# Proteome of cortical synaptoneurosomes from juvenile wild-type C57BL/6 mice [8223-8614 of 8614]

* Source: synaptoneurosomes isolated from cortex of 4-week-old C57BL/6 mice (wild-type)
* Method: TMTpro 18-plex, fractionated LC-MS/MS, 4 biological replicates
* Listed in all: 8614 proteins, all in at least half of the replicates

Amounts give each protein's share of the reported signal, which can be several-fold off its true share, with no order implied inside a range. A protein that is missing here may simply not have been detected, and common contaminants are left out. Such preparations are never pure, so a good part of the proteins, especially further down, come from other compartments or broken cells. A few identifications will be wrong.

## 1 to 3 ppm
gene	accession	annotated_in
1110059G10Rik	Q8K039	
Actr6	Q9D864	cytoplasm and cytoskeleton
Adra2c	Q01337	cell membrane
Alkbh7	Q9D6Z0	mitochondrion
Amer3	Q6NS69	cell membrane
Anapc10	Q8K2H6	
Ankrd11	E9Q4F7	nucleus
Ap1ar	A0A0G2JG85	
Apoa2	P09813	secreted
Arhgap22	Q8BL80	cytoplasm and nucleus
Asb1	Q9WV74	
Atf2	P16951	nucleus and cytoplasm
Atraid	Q6PGD0	nucleus and cell membrane
Auts2	A0A087WPF7	nucleus and cytoplasm
Axin1	O35625	cytoplasm and nucleus
Axl	Q00993	cell membrane
B3galt5	Q9JI67	Golgi
Bcl2	P10417	mitochondrion and nucleus
Bco2	Q99NF1	mitochondrion
Blnk	Q9QUN3	cytoplasm and cell membrane
Bmal1	Q9WTL8	nucleus and cytoplasm
Brca2	P97929	nucleus and cytoplasm
Brd9	Q3UQU0	nucleus
Bud13	Q8R149	nucleus
Cacfd1	Q8BG21	cell membrane and vesicle
Casp1	P29452	cytoplasm and cell membrane
Cbx4	O55187	nucleus
Cd59a	O55186	cell membrane and secreted
Cdc123	Q8CII2	cytoplasm
Cdh1	P09803	cell junction and adherens junction
Cdkn2d	Q60773	nucleus and cytoplasm
Celf6	Q7TN33	nucleus and cytoplasm
Cenpc	P49452	nucleus and chromosome
Cfb	P04186	secreted and cell surface
Cggbp1	Q8BHG9	nucleus
Chsy3	Q5DTK1	Golgi
Cmss1	Q9CZT6	
Coa5	Q99M07	
Crls1	Q80ZM8	mitochondrion
Cspp1	B2RX88	cytoplasm and cytoskeleton
Ctnnal1	O88327	cytoplasm and cytoskeleton
Cx3cr1	Q9Z0D9	cell membrane
Cxcl12	P40224	secreted
Cxxc1	Q9CWW7	nucleus
D2hgdh	E9QN44	
Dbndd2	Q9CRD4	
Dcaf5	Q80T85	
Ddx55	Q6ZPL9	nucleus and nucleoplasm
Dennd2a	Q8C4S8	cytoplasm and cytoskeleton
Dera	Q91YP3	cytoplasm and cytoplasmic granule
Dhx37	Q6NZL1	
Dnah2	P0C6F1	cytoplasm and cytoskeleton
Dnajc1	Q61712	endoplasmic reticulum and nucleus
Dpys	Q9EQF5	
Dtx1	Q61010	cytoplasm and nucleus
Dync2li1	Q8K0T2	cytoplasm and cell projection
E2f4/E2f5	Q8R0K9	nucleus
E9Q0B3	E9Q0B3	membrane
Eef2k	O08796	
Efemp1	Q8BPB5	secreted and extracellular space
Eif1b	Q9CXU9	
Endou	Q3V188	secreted
Enho	Q8K1D8	secreted
Eps8l1	Q8R5F8	cytoplasm
Esf1	Q3V1V3	nucleus and nucleolus
Exosc3	Q7TQK4	cytoplasm and nucleus
Eya3	P97480	cytoplasm and nucleus
Eya4/Eya1	Q9Z191	cytoplasm and nucleus
Faap100	A2ACJ2	nucleus
Fam184b	Q0KK56	
Fam76b	Q80XP8	nucleus
Fam78b	Q8BQN5	
Fbh1	Q8K2I9	nucleus and chromosome
Fbxl17	Q9QZN1	cytoplasm and nucleus
Fbxl2	Q8BH16	membrane
Fbxo9	Q8BK06	cytoplasm
Fcgr2	P08101	cell membrane and cytoplasm
Fhdc1	Q3ULZ2	Golgi and cell projection
Fhod1	Q6P9Q4	cytoplasm and cytosol
Filip1	Q9CS72	cytoplasm and cytoskeleton
Fndc3b	Q6NWW9	membrane
Foxj3	Q8BUR3	nucleus
Frzb	P97401	secreted
Gal	P47212	secreted
Ganc	Q8BVW0	
Gatad1	Q920S3	nucleus
Gimap8	Q75N62	endoplasmic reticulum and Golgi
Gjb1	P28230	cell membrane and cell junction
Glb1l	Q8VC60	secreted
Gm49416	Q9D937	
Gpalpp1	Q69ZC8	
Gpatch11	Q3UFS4	chromosome and centromere
Gpr155	A2AWR3	lysosome
Gpr68	Q8BFQ3	cell membrane
Gpr88	Q9EPB7	cell membrane and cell projection
Gprasp3	Q6PB60	cytoplasm and nucleus
Gtf2h1	Q9DBA9	nucleus
Gtf2h2	Q9JIB4	nucleus
Gypc	Q78HU7	cell membrane
Hdac8	Q8VH37	nucleus and chromosome
Hebp2	Q9WU63	cytoplasm and mitochondrion
Hmces	Q8R1M0	chromosome
Hp	Q61646	secreted
Hpf1	Q8CFE2	chromosome and nucleus
Hrg	Q9ESB3	secreted
Icmt	Q9EQK7	endoplasmic reticulum
Ifit1	Q64282	cytoplasm
Ifit3	Q64345	cytoplasm and mitochondrion
Ighg2c	P01864	secreted
Immp2l	Q8BPT6	mitochondrion
Ints15	Q8BGA7	nucleus and chromosome
Irag1	Q9WUX5	membrane and cytoplasm
Kat5	Q8CHK4	nucleus and chromosome
Kcnj2	P35561	cell membrane and sarcolemma
Kcnk1	O08581	cell membrane and recycling endosome
Kiaa0319	Q5SZV5	cell membrane and early endosome membrane
Klhl29	Q80T74	
Larp1b	F6U5V1	
Lix1	Q6P566	
Lmod1	Q8BVA4	cytoplasm and myofibril
Lpin1	Q91ZP3	mitochondrion and cytoplasm
Lrig2	Q52KR2	cell membrane and cytoplasm
Lrrc41	Q8K1C9	
Lsp1	P19973	cell membrane
Lum	P51885	secreted and extracellular space
Lurap1l	Q8K2P1	
Ly6e	Q64253	cell membrane
Ly6g6e	Q8K1T6	cell surface and cell membrane
Map3k20	Q9ESL4	cytoplasm and nucleus
Mapk7	Q9WVS8	cytoplasm and nucleus
Masp1	P98064	secreted
Mbl2	P41317	secreted
Mbnl1	Q9JKP5	nucleus and cytoplasm
Mbtps1	Q9WTZ2	endoplasmic reticulum and Golgi
Mcrip2	Q9CQB2	cytoplasm and stress granule
Mdc1	Q5PSV9	nucleus and chromosome
Med18	Q9CZ82	nucleus
Med25	Q8VCB2	nucleus
Med28	Q920D3	nucleus and cytoplasm
Med6	Q921D4	nucleus
Mfsd1	Q9DC37	lysosome
Mfsd9	Q8C0T7	membrane
Mier1	Q5UAK0	nucleus
Mllt1	Q9ERL0	
Mllt6	B1AR09	
Mnat1	P51949	nucleus
Mov10	P23249	cytoplasm and p-body
Mpped1	Q91ZG2	
Mrps18c	Q8R2L5	mitochondrion
Ms4a14	A0A087WSD2	
Msrb3	Q8BU85	endoplasmic reticulum
Nabp2	Q8R2Y9	nucleus
Ncf2	O70145	cytoplasm
Nfic	P70255	nucleus
Nin	Q61043	cytoplasm and cytoskeleton
Nkain4	Q9JMG4	cell membrane
Nmi	O35309	cytoplasm and nucleus
Nol7	Q9D7Z3	nucleus and nucleolus
Npy5r	O70342	cell membrane
Nsmaf	O35242	
Nsmce3	Q9CPR8	cytoplasm and nucleus
Nudt13	Q8JZU0	mitochondrion
Oard1	Q8R5F3	nucleus and nucleoplasm
Obp1a	Q9D3H2	secreted
Odf2	A3KGV1	cytoplasm and cytoskeleton
Ogfod2	Q9CQ04	
Otud3	B1AZ99	cytoplasm and nucleus
P2rx7	Q9Z1M0	cell membrane
Pabir1	Q9DB52	nucleus and cytoplasm
Paqr7	Q80ZE4	cell membrane
Paxip1	Q6NZQ4	nucleus and chromosome
Pcdhga5	Q91XY3	
Pde5a	Q8CG03	
Phf21a	Q6ZPK0	nucleus
Phldb2	Q8K1N2	cytoplasm and membrane
Pias4	Q9JM05	nucleus and pml body
Pigb	Q9JJQ0	endoplasmic reticulum
Plin4	O88492	cell membrane and cytoplasm
Poc5	Q9DBS8	cytoplasm and cytoskeleton
Pole3	Q9JKP7	nucleus
Polg	P54099	mitochondrion
Polr2k	Q63871	nucleus and nucleolus
Pomt1	Q8R2R1	endoplasmic reticulum
Ppef1	O35655	
Ppfibp2	O35711	
Ppie	Q9QZH3	nucleus
Ppm1m	Q8BU27	nucleus
Prelid3b	Q9CYY7	
Prkn	Q9WVS6	cytoplasm and cytosol
Ptgs2	Q05769	microsome membrane and endoplasmic reticulum
Pwwp3a	Q6DID5	nucleus
Pwwp4a	Q52KH6	
Pxmp4	Q9JJW0	peroxisome
Pycr1	Q922W5	mitochondrion
Qpctl	Q8BH73	Golgi
Rassf8	Q8CJ96	
Rbks	Q8R1Q9	cytoplasm and nucleus
Rbl2	Q64700	nucleus
Rbmx2	Q8R0F5	nucleus
Rcn3	Q8BH97	endoplasmic reticulum
Reck	Q9Z0J1	cell membrane
Ret	P35546	cell membrane and endosome membrane
Rfx1	P48377	nucleus
Rfxap	Q8VCG9	nucleus
Rgmb	Q7TQ33	cell membrane and membrane raft
Rlf	E9Q532	
Rnaseh2b	Q80ZV0	nucleus
Rnf113a2	Q14B01	
Rnf115	Q9D0C1	cytoplasm and cytoplasmic vesicle
Rp1	P56716	cytoplasm and cytoskeleton
Rps29	P62274	cytoplasm and cytosol
Rrp1b	Q91YK2	nucleus and nucleolus
Rrp36	Q3UFY0	nucleus and nucleolus
Rsbn1l	A0A0G2JEI9	
Rtl8c	Q9D6I0	
Samd4a	Q8CBY1	cytoplasm and cell projection
Samd9l	Q69Z37	early endosome and mitochondrion
Sap130	Q8BIH0	nucleus
Saysd1	Q8K190	endoplasmic reticulum and cytoplasmic vesicle membrane
Scgn	Q91WD9	cytoplasm and secreted
Schip1/Iqcj-Schip1	P0DPB4	
Sec61g	P60060	endoplasmic reticulum
Sema3e	P70275	secreted
Serpina6	Q06770	secreted
Setd1a	E9PYH6	nucleus and chromosome
Sfswap	Q3USH5	nucleus
Sh3rf2	Q8BZT2	nucleus
Slc26a2	Q62273	cell membrane and apical cell membrane
Slc35f1	Q8BGK5	cytoplasmic vesicle and secretory vesicle
Slc43a1	Q8BSM7	cell membrane and apical cell membrane
Slc5a5	Q99PN0	cell membrane and cytoplasm
Smc2	Q8CG48	nucleus and cytoplasm
Smim7	Q5RKS2	membrane
Sox1/Sox21/Sox2/…	P53783	nucleus
Sp3	O70494	nucleus and pml body
Sphk1	Q8CI15	cytoplasm and endosome membrane
Srfbp1	Q9CZ91	cytoplasm and perinuclear region
Ssbp2	Q9CYZ8	nucleus
Ssna1	Q9JJ94	nucleus and cytoplasm
Taf1	Q80UV9	nucleus
Tapbp	Q9R233	endoplasmic reticulum
Tbp	P29037	nucleus
Ten1	Q9D7K2	nucleus and chromosome
Tgfbi	P82198	secreted and extracellular space
Thrsp	Q62264	nucleus and cytoplasm
Tle1	Q62440	nucleus and cytoplasm
Tm2d1	Q99MB3	membrane
Tmem119	Q8R138	cell membrane and cytoplasm
Tmem129	Q8K304	endoplasmic reticulum
Tmem168	Q91VX9	nucleus
Tmem200b	D3Z0P8	
Tmem231	Q3U284	cell projection and cilium membrane
Tmem67	Q8BR76	cell membrane and endoplasmic reticulum
Tmem88	Q9D0N8	cell membrane
Tmtc1	Q3UV71	membrane and endoplasmic reticulum
Traf3ip1	Q149C2	cytoplasm and cytoskeleton
Tril	Q9DBY4	membrane
Trim26	Q99PN3	cytoplasm and nucleus
Trim72	Q1XH17	cell membrane and sarcolemma
Tsga10	Q6NY15	cytoplasm and cytoskeleton
Tspan13	Q9D8C2	membrane
Tspan31	Q9CQ88	membrane
Tspan33	Q8R3S2	cell membrane and cell junction
Ubr3	F6QC57	
Ubtd1	Q91WB7	
Usf1	Q61069	nucleus
Usp21	Q9QZL6	cytoplasm and nucleus
Ust	Q8BUB6	Golgi
Vasn	Q9CZT5	membrane
Vcf1	A2A6P4	
Vcf2	E9PZH0	
Vrk2	Q8BN21	cytoplasm and endoplasmic reticulum
Xdh	Q00519	cytoplasm and peroxisome
Xylt1	Q811B1	Golgi
Yaf2/Rybp	Q99LW6	nucleus
Yipf6	Q8BR70	Golgi
Yju2	Q9D6J3	nucleus
Zbtb47	E9PZ11	
Zc3h7a	E9PWW6	
Zdhhc3	Q8R173	Golgi
Zfc3h1	B2RT41	
Zkscan1	Q8BGS3	nucleus
Zmat4	Q8BZ94	nucleus
Znf280d	Q68FE8	nucleus
Znf318	Q99PP2	nucleus
Znf32	Q80V23	nucleus
Znf414	Q9DCK4	nucleus
Znf445	Q8R2V3	nucleus
Znf593	Q9DB42	nucleus and nucleolus
Znf830	Q8R1N0	nucleus and chromosome
Znhit2	Q9QY66	

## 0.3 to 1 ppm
gene_name	accession	annotated_in
Ahr	P30561	cytoplasm and nucleus
Amotl2	Q8K371	recycling endosome and cytoplasm
Ankrd34c	Q8BLB8	
Arl13b	Q640N2	cell projection and cilium membrane
Carns1	Q6ZPS2	
Cdadc1	Q8BMD5	cytoplasm and nucleus
Cdan1	Q8CC12	cytoplasm and nucleus
Cep104	Q80V31	cell projection and cilium
Cep120	Q7TSG1	cytoplasm and cytoskeleton
Clk3	O35492	nucleus and cytoplasm
Cmtm7	Q9ESD6	membrane
Col4a5	Q63ZW6	
Csgalnact1	Q8BJQ9	Golgi
Ctso	Q8BM88	lysosome
D030056L22Rik	Q8VCE4	
Ddx49	Q4FZF3	nucleus and nucleolus
Dnajc17	Q91WT4	cytoplasm and nucleus
Dusp6	Q9DBB1	cytoplasm
Ep300	B2RWS6	cytoplasm and nucleus
Epc2	Q8C0I4	nucleus
Fam241a	Q9CZL2	membrane
Fyb1	O35601	cytoplasm and nucleus
Gdf11	Q9Z1W4	secreted
Gemin2	Q9CQQ4	nucleus and gem
Gemin8	Q8BHE1	nucleus and gem
Golm1	Q91XA2	Golgi
Gpbp1	Q6NXH3	nucleus
Hbb-y	P02104	
Ifi47	Q61635	
Ints8	Q80V86	nucleus and chromosome
Itprid2	Q922B9	cytoplasm
Kansl2	Q8BQR4	nucleus and mitochondrion
Kdm1b	Q8CIG3	nucleus and chromosome
Kiaa2013	Q91X21	membrane
Kif13a	Q9EQW7	Golgi and cytoplasm
Kirrel1	Q80W68	cell membrane
Klhl7	Q8BUL5	nucleus and cytoplasm
Kmt2e/Setd5	Q3UG20	chromosome and cytoplasm
Lage3	Q9CR70	cytoplasm and nucleus
Lrch4	Q921G6	cell membrane
Maf1	Q9D0U6	nucleus and cytoplasm
Med19	Q8C1S0	nucleus
Med27	Q9DB40	nucleus
Megf6	Q80V70	secreted
Mmrn2	A6H6E2	secreted and extracellular space
Mpzl1	Q3TEW6	membrane
Mtrf1	Q8K126	mitochondrion
Nacc2	Q9DCM7	nucleus
Ncoa2	Q61026	nucleus
Nol4l	Q6DIB4	
Nr2c2ap	Q3TV70	nucleus
Orm1/Orm2	Q60590	secreted
Parp3	Q3ULW8	nucleus and chromosome
Phf8	Q80TJ7	nucleus and nucleolus
Pias1/Pias2	O88907	nucleus and pml body
Pigq	Q9QYT7	membrane
Pomgnt1	Q91X88	Golgi
Pop1	Q9D4G5	
Rasgef1c	Q9D300	
Rbm33	Q9CXK9	nucleus and cytoplasm
Rbm4b/Rbm4	Q8VE92	nucleus and nucleolus
Rfc1	P35601	nucleus
Riox2	Q8CD15	nucleus and nucleolus
Rnf168	Q80XJ2	nucleus
Rpp25	Q91WE3	nucleus and nucleolus
Rpusd2	Q149F1	
Rrn3	B2RS91	nucleus and nucleolus
Slc22a6	Q8VC69	basolateral cell membrane and basal cell membrane
Slc30a5	Q8R4H9	Golgi and cytoplasmic vesicle
Slc5a6	Q5U4D8	cell membrane and apical cell membrane
Slc9b2	Q5BKR2	cell membrane and mitochondrion
Smc6	Q924W5	nucleus and chromosome
Spry3	Q3UUD2	cytoplasm
St7l	Q8K4P7	membrane
Sumf1	Q8R0F3	endoplasmic reticulum
Tgfbr1	Q64729	cell membrane and cell junction
Tm7sf3	Q9CRG1	cell membrane
Tmem158	Q6F5E0	membrane
Tmem63a	Q91YT8	lysosome and early endosome membrane
Trmt5	Q9D0C4	mitochondrion and nucleus
Trpm2	Q91YD4	cell membrane and perikaryon
Tti1	Q91V83	cytoplasm
Vps13b	Q80TY5	recycling endosome membrane and cytoplasmic vesicle
Vwa5b1	A9Z1V5	secreted
Yif1a	Q91XB7	endoplasmic reticulum and Golgi
Zbtb1	Q91VL9	nucleus and nucleoplasm
Znf592	Q8BHZ4	nucleus
Znf703	P0CL69	nucleus and cytoplasm

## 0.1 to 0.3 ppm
gene_name	accession
Actr5	Q80US4
Fam53c	Q8BXQ8
Nek3	Q9R0A5
Pik3c2b	E9QAN8
Surf2	P09926
Thap11	Q9JJD0
Trpc5	Q9QX29
Tusc1	Q673H1
Ube2e3	P52483
Zfp334	A2A4U6

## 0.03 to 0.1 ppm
gene_name	accession	annotated_in
Eppk1	Q8R0W0	cytoplasm and cytoskeleton
Eva1b	Q8K2Y3	membrane
Ifrd1	P19182	